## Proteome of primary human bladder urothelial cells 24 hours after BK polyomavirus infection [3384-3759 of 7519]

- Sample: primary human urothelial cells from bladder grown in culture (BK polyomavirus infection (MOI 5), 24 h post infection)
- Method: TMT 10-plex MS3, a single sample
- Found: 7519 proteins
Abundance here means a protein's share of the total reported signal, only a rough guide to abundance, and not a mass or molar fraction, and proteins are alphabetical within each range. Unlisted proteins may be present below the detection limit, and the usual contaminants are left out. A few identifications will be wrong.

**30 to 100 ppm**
- AAR2 Protein AAR2 homolog
- ABHD10 Palmitoyl-protein thioesterase ABHD10, mitochondrial
- ACACB Acetyl-CoA carboxylase 2
- ACOT13 Acyl-coenzyme A thioesterase 13
- ACP1 Low molecular weight phosphotyrosine protein phosphatase
- ACSL5 Long-chain-fatty-acid--CoA ligase 5
- ADAM17 Disintegrin and metalloproteinase domain-containing protein 17
- ADD1 Alpha-adducin
- ADSS1 Adenylosuccinate synthetase isozyme 1
- AGFG1 Arf-GAP domain and FG repeat-containing protein 1
- AKR1C2 Aldo-keto reductase family 1 member C2
- AKR7A2 Aflatoxin B1 aldehyde reductase member 2
- ALG11 GDP-Man:Man(3)GlcNAc(2)-PP-Dol alpha-1,2-mannosyltransferase
- ALOX5 Polyunsaturated fatty acid 5-lipoxygenase
- ANK2 Ankyrin-2
- ANP32E Acidic leucine-rich nuclear phosphoprotein 32 family member E
- AP1M1 AP-1 complex subunit mu-1
- AP1S1 AP-1 complex subunit sigma-1A
- APOBEC3C DNA dC->dU-editing enzyme APOBEC-3C
- APOOL MICOS complex subunit MIC27
- ARF5 ADP-ribosylation factor 5
- ARHGAP27 Rho GTPase-activating protein 27
- ARHGEF18 Rho guanine nucleotide exchange factor 18
- ARID2 AT-rich interactive domain-containing protein 2
- ARIH2 E3 ubiquitin-protein ligase ARIH2
- ARMC6 Armadillo repeat-containing protein 6
- ARMC9 LisH domain-containing protein ARMC9
- ARPC5 Actin-related protein 2/3 complex subunit 5
- ASCC2 Activating signal cointegrator 1 complex subunit 2
- ATG12 Ubiquitin-like protein ATG12
- ATG3 Ubiquitin-like-conjugating enzyme ATG3
- ATP8B1 Phospholipid-transporting ATPase IC
- ATXN3 Ataxin-3
- AURKA Aurora kinase A
- B2M Beta-2-microglobulin
- BBX HMG box transcription factor BBX
- BCL2L12 Bcl-2-like protein 12
- BCL9L B-cell CLL/lymphoma 9-like protein
- BDH1 D-beta-hydroxybutyrate dehydrogenase, mitochondrial
- BECN1 Beclin-1
- BPHL Serine hydrolase BPHL
- BRK1 Protein BRICK1
- BTBD8 BTB/POZ domain-containing protein 8
- CAMKK2 Calcium/calmodulin-dependent protein kinase kinase 2
- CAPN15 Calpain-15
- CAPN7 Calpain-7
- CASP10 Caspase-10
- CBFB Core-binding factor subunit beta
- CCDC9B Coiled-coil domain-containing protein 9B
- CCNH Cyclin-H
- CCNK Cyclin-K
- CCNT1 Cyclin-T1
- CDC123 Translation initiation factor eIF2 assembly protein
- CDC20 Cell division cycle protein 20 homolog
- CDC42EP5 Cdc42 effector protein 5
- CDK16 Cyclin-dependent kinase 16
- CEP128 Centrosomal protein of 128 kDa
- CEP192 Centrosomal protein of 192 kDa
- CFDP1 Craniofacial development protein 1
- CHAF1B Chromatin assembly factor 1 subunit B
- CHMP5 Charged multivesicular body protein 5
- CIC Protein capicua homolog
- CIZ1 Cip1-interacting zinc finger protein
- CLK1 Dual specificity protein kinase CLK1
- CLP1 Polyribonucleotide 5'-hydroxyl-kinase Clp1
- CLPP ATP-dependent Clp protease proteolytic subunit, mitochondrial
- CNOT10 CCR4-NOT transcription complex subunit 10
- CNOT6L CCR4-NOT transcription complex subunit 6-like
- COA7 Cytochrome c oxidase assembly factor 7
- COMMD10 COMM domain-containing protein 10
- COMMD2 COMM domain-containing protein 2
- COPS7B COP9 signalosome complex subunit 7b
- CSRP2 Cysteine and glycine-rich protein 2
- CTBP2 C-terminal-binding protein 2
- CYB5B Cytochrome b5 type B
- DCAKD Dephospho-CoA kinase domain-containing protein
- DCBLD2 Discoidin, CUB and LCCL domain-containing protein 2
- DDX28 Probable ATP-dependent RNA helicase DDX28
- DDX3Y ATP-dependent RNA helicase DDX3Y
- DDX52 Probable ATP-dependent RNA helicase DDX52
- DGCR8 Microprocessor complex subunit DGCR8
- DHDDS Dehydrodolichyl diphosphate synthase complex subunit DHDDS
- DHPS Deoxyhypusine synthase
- DHRS1 Dehydrogenase/reductase SDR family member 1
- DHX37 Probable ATP-dependent RNA helicase DHX37
- DNAAF5 Dynein axonemal assembly factor 5
- DNAJC17 DnaJ homolog subfamily C member 17
- DOCK11 Dedicator of cytokinesis protein 11
- DOP1B Protein DOP1B
- DPM1 Dolichol-phosphate mannosyltransferase subunit 1
- DPP7 Dipeptidyl peptidase 2
- DSC2 Desmocollin-2
- DSE Dermatan-sulfate epimerase
- DTNBP1 Dysbindin
- DYNLL2 Dynein light chain 2, cytoplasmic
- ELAVL1 ELAV-like protein 1
- EMC2 ER membrane protein complex subunit 2
- ENOPH1 Enolase-phosphatase E1
- EPCAM Epithelial cell adhesion molecule
- EPN1 Epsin-1
- ERI3 ERI1 exoribonuclease 3
- ERRFI1 ERBB receptor feedback inhibitor 1
- EXD2 Exonuclease 3'-5' domain-containing protein 2
- EXOSC8 Exosome complex component RRP43
- FAM20B Glycosaminoglycan xylosylkinase
- FANCD2 Fanconi anemia group D2 protein
- FARP2 FERM, ARHGEF and pleckstrin domain-containing protein 2
- FASTKD1 FAST kinase domain-containing protein 1, mitochondrial
- FBXO30 F-box only protein 30
- FHIP2A FHF complex subunit HOOK interacting protein 2A
- FIBP Acidic fibroblast growth factor intracellular-binding protein
- FOCAD Focadhesin
- FPGT Fucose-1-phosphate guanylyltransferase
- FSTL1 Follistatin-related protein 1
- GBA1 Lysosomal acid glucosylceramidase
- GBP3 Guanylate-binding protein 3
- GDPD1 Lysophospholipase D GDPD1
- GGH Gamma-glutamyl hydrolase
- GLB1 Beta-galactosidase
- GNA13 Guanine nucleotide-binding protein subunit alpha-13
- GNE Bifunctional UDP-N-acetylglucosamine 2-epimerase/N-acetylmannosamine kinase
- GNS N-acetylglucosamine-6-sulfatase
- GOLM1 Golgi membrane protein 1
- GOLPH3 Golgi phosphoprotein 3
- GOLPH3L Golgi phosphoprotein 3-like
- GRPEL2 GrpE protein homolog 2, mitochondrial
- GSK3B Glycogen synthase kinase-3 beta
- GTF3C3 General transcription factor 3C polypeptide 3
- GUF1 Translation factor GUF1, mitochondrial
- H1-10 Histone H1.10
- HACL1 2-hydroxyacyl-CoA lyase 1
- HARS2 Histidine--tRNA ligase, mitochondrial
- HAUS3 HAUS augmin-like complex subunit 3
- HAUS8 HAUS augmin-like complex subunit 8
- HCLS1 Hematopoietic lineage cell-specific protein
- HDAC1 Histone deacetylase 1
- HDAC7 Histone deacetylase 7
- HLA-A HLA class I histocompatibility antigen, A alpha chain
- HRAS GTPase HRas
- HSBP1 Heat shock factor-binding protein 1
- ICE2 Little elongation complex subunit 2
- IFI35 Interferon-induced 35 kDa protein
- INTS11 Integrator complex subunit 11
- INTS14 Integrator complex subunit 14
- INTS8 Integrator complex subunit 8
- IRF2 Interferon regulatory factor 2
- IRF2BP2 Interferon regulatory factor 2-binding protein 2
- ISY1 Pre-mRNA-splicing factor ISY1 homolog
- ITPK1 Inositol-tetrakisphosphate 1-kinase
- ITPKC Inositol-trisphosphate 3-kinase C
- KAT7 Histone acetyltransferase KAT7
- KDM5A Lysine-specific demethylase 5A
- KDM5C Lysine-specific demethylase 5C
- KIDINS220 Kinase D-interacting substrate of 220 kDa
- KLHDC4 Kelch domain-containing protein 4
- LAMTOR5 Ragulator complex protein LAMTOR5
- LEMD2 LEM domain-containing protein 2
- LPCAT4 Lysophospholipid acyltransferase LPCAT4
- LPIN3 Phosphatidate phosphatase LPIN3
- LSR Lipolysis-stimulated lipoprotein receptor
- LTBR Tumor necrosis factor receptor superfamily member 3
- LYPLA1 Acyl-protein thioesterase 1
- LZIC Protein LZIC
- MADD MAP kinase-activating death domain protein
- MAK16 Protein MAK16 homolog
- MAP1S Microtubule-associated protein 1S
- MAP2K4 Dual specificity mitogen-activated protein kinase kinase 4
- MAP3K2 Mitogen-activated protein kinase kinase kinase 2
- MARF1 Meiosis regulator and mRNA stability factor 1
- MCCC1 Methylcrotonoyl-CoA carboxylase subunit alpha, mitochondrial
- MCUB Calcium uniporter regulatory subunit MCUb, mitochondrial
- MCUR1 Mitochondrial calcium uniporter regulator 1
- MECP2 Methyl-CpG-binding protein 2
- METTL15 12S rRNA N(4)-cytidine methyltransferase METTL15
- METTL16 RNA N(6)-adenosine-methyltransferase METTL16
- MFF Mitochondrial fission factor
- MFN1 Mitofusin-1
- MGMT Methylated-DNA--protein-cysteine methyltransferase
- MIB1 E3 ubiquitin-protein ligase MIB1
- MICOS13 MICOS complex subunit MIC13
- MIDEAS Mitotic deacetylase-associated SANT domain protein
- MINPP1 Multiple inositol polyphosphate phosphatase 1
- MLYCD Malonyl-CoA decarboxylase, mitochondrial
- MOB3A MOB kinase activator 3A
- MRI1 Methylthioribose-1-phosphate isomerase
- MRM1 rRNA methyltransferase 1, mitochondrial
- MRPL40 Large ribosomal subunit protein mL40
- MRPL41 Large ribosomal subunit protein mL41
- MRPS10 Small ribosomal subunit protein uS10m
- MRPS12 Small ribosomal subunit protein uS12m
- MRRF Ribosome-recycling factor, mitochondrial
- MSH3 DNA mismatch repair protein Msh3
- MSI2 RNA-binding protein Musashi homolog 2
- MT-ATP8 ATP synthase F(0) complex subunit 8
- MTCH1 Mitochondrial carrier homolog 1
- MTCH2 Mitochondrial carrier homolog 2
- MVB12A Multivesicular body subunit 12A
- NAA50 N-alpha-acetyltransferase 50
- NAB2 NGFI-A-binding protein 2
- NADK2 NAD kinase 2, mitochondrial
- NAPRT Nicotinate phosphoribosyltransferase
- NDUFA7 NADH dehydrogenase [ubiquinone] 1 alpha subcomplex subunit 7
- NDUFAB1 Acyl carrier protein, mitochondrial
- NDUFB9 NADH dehydrogenase [ubiquinone] 1 beta subcomplex subunit 9
- NDUFS7 NADH dehydrogenase [ubiquinone] iron-sulfur protein 7, mitochondrial
- NHP2 H/ACA ribonucleoprotein complex subunit 2
- NIF3L1 NIF3-like protein 1
- NISCH Nischarin
- NKTR NK-tumor recognition protein
- NOM1 Nucleolar MIF4G domain-containing protein 1
- NOP9 Nucleolar protein 9
- NR2C2 Nuclear receptor subfamily 2 group C member 2
- NSA2 Ribosome biogenesis protein NSA2 homolog
- NSMCE3 Non-structural maintenance of chromosomes element 3 homolog
- NUDT1 Oxidized purine nucleoside triphosphate hydrolase
- NUDT4 Diphosphoinositol polyphosphate phosphohydrolase 2
- NUF2 Kinetochore protein Nuf2
- NUP58 Nucleoporin p58/p45
- NUP62 Nuclear pore glycoprotein p62
- ORC5 Origin recognition complex subunit 5
- OTUD6B Deubiquitinase OTUD6B
- OTULIN Ubiquitin thioesterase otulin
- OVCA2 Esterase OVCA2
- P3H3 Prolyl 3-hydroxylase 3
- PAK3 Serine/threonine-protein kinase PAK 3
- PANK2 Pantothenate kinase 2, mitochondrial
- PCCB Propionyl-CoA carboxylase beta chain, mitochondrial
- PDCD6 Programmed cell death protein 6
- PDCL3 Phosducin-like protein 3
- PDZD11 PDZ domain-containing protein 11
- PEX11B Peroxisomal membrane protein 11B
- PHACTR4 Phosphatase and actin regulator 4
- PHLDA1 Pleckstrin homology-like domain family A member 1
- PLBD2 Putative phospholipase B-like 2
- PLCG2 1-phosphatidylinositol 4,5-bisphosphate phosphodiesterase gamma-2
- POGLUT2 Protein O-glucosyltransferase 2
- POLD3 DNA polymerase delta subunit 3
- POLR2G DNA-directed RNA polymerase II subunit RPB7
- POLR3E DNA-directed RNA polymerase III subunit RPC5
- PPCS Phosphopantothenate--cysteine ligase
- PPIG Peptidyl-prolyl cis-trans isomerase G
- PPIL4 Peptidyl-prolyl cis-trans isomerase-like 4
- PPP1R9B Neurabin-2
- PPP2CA Serine/threonine-protein phosphatase 2A catalytic subunit alpha isoform
- PPP2R5E Serine/threonine-protein phosphatase 2A 56 kDa regulatory subunit epsilon isoform
- PPP4R2 Serine/threonine-protein phosphatase 4 regulatory subunit 2
- PRAG1 Inactive tyrosine-protein kinase PRAG1
- PRDX3 Thioredoxin-dependent peroxide reductase, mitochondrial
- PRKCI Protein kinase C iota type
- PRKRA Interferon-inducible double-stranded RNA-dependent protein kinase activator A
- PRMT3 Protein arginine N-methyltransferase 3
- PROSER2 Proline and serine-rich protein 2
- PRPF39 Pre-mRNA-processing factor 39
- PRR5-ARHGAP8 PRR5-ARHGAP8 readthrough
- PSMB3 Proteasome subunit beta type-3
- PTAR1 Protein prenyltransferase alpha subunit repeat-containing protein 1
- PTPN2 Tyrosine-protein phosphatase non-receptor type 2
- PUM2 Pumilio homolog 2
- PURB Transcriptional regulator protein Pur-beta
- PUS7L Pseudouridylate synthase PUS7L
- PYCR1 Pyrroline-5-carboxylate reductase 1, mitochondrial
- PYROXD1 Pyridine nucleotide-disulfide oxidoreductase domain-containing protein 1
- RAB31 Ras-related protein Rab-31
- RAB6A Ras-related protein Rab-6A
- RABEPK Rab9 effector protein with kelch motifs
- RALGAPB Ral GTPase-activating protein subunit beta
- RANBP6 Ran-binding protein 6
- RBM12B RNA-binding protein 12B
- RBM34 RNA-binding protein 34
- RBM42 RNA-binding protein 42
- RBM47 RNA-binding protein 47
- RBMS2 RNA-binding motif, single-stranded-interacting protein 2
- RCOR3 REST corepressor 3
- RELB Transcription factor RelB
- REXO2 Oligoribonuclease, mitochondrial
- RGPD5 RANBP2-like and GRIP domain-containing protein 5/6
- RHPN2 Rhophilin-2
- RICTOR Rapamycin-insensitive companion of mTOR
- RIPOR1 Rho family-interacting cell polarization regulator 1
- RNF113A E3 ubiquitin-protein ligase RNF113A
- RNF13 E3 ubiquitin-protein ligase RNF13
- RNF31 E3 ubiquitin-protein ligase RNF31
- RPL22L1 60S ribosomal protein L22-like 1
- RPL36 Large ribosomal subunit protein eL36
- RRAGB Ras-related GTP-binding protein B
- RRAS Ras-related protein R-Ras
- SAMHD1 Deoxynucleoside triphosphate triphosphohydrolase SAMHD1
- SAR1A Small COPII coat GTPase SAR1A
- SASH1 SAM and SH3 domain-containing protein 1
- SBF2 Myotubularin-related protein 13
- SBNO1 Protein strawberry notch homolog 1
- SCAF1 Splicing factor, arginine/serine-rich 19
- SCRN1 Secernin-1
- SDAD1 Protein SDA1 homolog
- SDF2 Stromal cell-derived factor 2
- SENP1 Sentrin-specific protease 1
- SF3B4 Splicing factor 3B subunit 4
- SF3B6 Splicing factor 3B subunit 6
- SFXN3 Sideroflexin-3
- SHMT1 Serine hydroxymethyltransferase, cytosolic
- SHOC2 Leucine-rich repeat protein SHOC-2
- SHPK Sedoheptulokinase
- SIN3B Paired amphipathic helix protein Sin3b
- SKA3 Spindle and kinetochore-associated protein 3
- SLC16A1 Monocarboxylate transporter 1
- SLC25A22 Mitochondrial glutamate carrier 1
- SLC2A1 Solute carrier family 2, facilitated glucose transporter member 1
- SLPI Antileukoproteinase
- SMARCAD1 SWI/SNF-related matrix-associated actin-dependent regulator of chromatin subfamily A containing DEAD/H box 1
- SNRPB Small nuclear ribonucleoprotein-associated proteins B and B'
- SNRPF Small nuclear ribonucleoprotein F
- SNU13 NHP2-like protein 1
- SNX12 Sorting nexin-12
- SPCS1 Signal peptidase complex subunit 1
- SPG11 Spatacsin
- SPG7 Mitochondrial inner membrane m-AAA protease component paraplegin
- SRPK1 SRSF protein kinase 1
- SSR1 Translocon-associated protein subunit alpha
- SSR4 Translocon-associated protein subunit delta
- STARD5 StAR-related lipid transfer protein 5
- STX17 Syntaxin-17
- STX3 Syntaxin-3
- SYPL1 Synaptophysin-like protein 1
- TADA3 Transcriptional adapter 3
- TAF7 Transcription initiation factor TFIID subunit 7
- TBCB Tubulin-folding cofactor B
- TDRD7 Tudor domain-containing protein 7
- TEX10 Testis-expressed protein 10
- TGS1 Trimethylguanosine synthase
- TICAM2 TIR domain-containing adapter molecule 2
- TIMM10 Mitochondrial import inner membrane translocase subunit Tim10
- TIMM13 Mitochondrial import inner membrane translocase subunit Tim13
- TIMM8A Mitochondrial import inner membrane translocase subunit Tim8 A
- TNFAIP2 Tumor necrosis factor alpha-induced protein 2
- TNPO2 Transportin-2
- TOE1 Target of EGR1 protein 1
- TPD52 Tumor protein D52
- TRABD TraB domain-containing protein
- TRIM22 E3 ubiquitin-protein ligase TRIM22
- TRIM38 E3 ubiquitin-protein ligase TRIM38
- TRIM4 E3 ubiquitin-protein ligase TRIM4
- TRIM56 E3 ubiquitin-protein ligase TRIM56
- TRIR Telomerase RNA component interacting RNase
- TSNAX Translin-associated protein X
- TSPO Translocator protein
- TSPYL5 Testis-specific Y-encoded-like protein 5
- TTK Dual specificity protein kinase TTK
- UBASH3B Ubiquitin-associated and SH3 domain-containing protein B
- UBE2K Ubiquitin-conjugating enzyme E2 K
- UBE4A Ubiquitin conjugation factor E4 A
- UBFD1 Ubiquitin domain-containing protein UBFD1
- UBXN6 UBX domain-containing protein 6
- UBXN7 UBX domain-containing protein 7
- UCHL1 Ubiquitin carboxyl-terminal hydrolase isozyme L1
- UEVLD Ubiquitin-conjugating enzyme E2 variant 3
- UFSP2 Ufm1-specific protease 2
- USP16 Ubiquitin carboxyl-terminal hydrolase 16
- VAMP3 Vesicle-associated membrane protein 3
- VEZT Vezatin
- VPS18 Vacuolar protein sorting-associated protein 18 homolog
- VPS52 Vacuolar protein sorting-associated protein 52 homolog
- VRK3 Serine/threonine-protein kinase VRK3
- WDFY3 WD repeat and FYVE domain-containing protein 3
- WDR73 Integrator complex assembly factor WDR73
- WIPI2 WD repeat domain phosphoinositide-interacting protein 2
- WWC2 Protein WWC2
- YRDC Threonylcarbamoyl-AMP synthase
- YTHDF1 YTH domain-containing family protein 1
- ZBTB21 Zinc finger and BTB domain-containing protein 21
- ZBTB7B Zinc finger and BTB domain-containing protein 7B
- ZKSCAN1 Zinc finger protein with KRAB and SCAN domains 1
- ZNF281 Zinc finger protein 281
- ZNF451 E3 SUMO-protein ligase ZNF451
- ZNF512B Zinc finger protein 512B
- ZNF609 Zinc finger protein 609
- ZNHIT6 Box C/D snoRNA protein 1